Title: tim50 (Mitochondrial import inner membrane translocase subunit tim50), Neurospora crassa

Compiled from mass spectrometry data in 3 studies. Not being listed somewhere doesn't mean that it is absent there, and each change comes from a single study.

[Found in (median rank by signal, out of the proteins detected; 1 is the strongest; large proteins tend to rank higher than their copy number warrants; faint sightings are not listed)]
conidia  no. 460 of 3600 (1 study)
cultured cells  no. 630 of 3200 (2 studies, 470 to 780)
mycelium  no. 790 of 3600 (1 study)